Rattus norvegicus Tmem147 (BOS complex subunit TMEM147) [Q2TA63]

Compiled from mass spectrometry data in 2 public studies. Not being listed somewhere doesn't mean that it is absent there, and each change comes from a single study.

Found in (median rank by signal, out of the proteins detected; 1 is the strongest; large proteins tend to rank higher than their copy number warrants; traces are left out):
- INS-1E cells — #5100 of 10000 (1 study)
- NR8383 cells — #4100 of 6000 (1 study)

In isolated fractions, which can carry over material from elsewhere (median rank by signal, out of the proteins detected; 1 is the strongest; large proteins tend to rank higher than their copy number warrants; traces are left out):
- INS-1E cells, membranes — #2600 of 9300 (1 study)

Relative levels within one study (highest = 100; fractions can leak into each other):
- fractions of INS-1E cells: membranes 100, nucleus 37, whole 28

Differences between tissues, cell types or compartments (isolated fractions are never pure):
- Rattus norvegicus INS-1E cells | membrane fraction vs total lysate | 2.6× higher (n=3)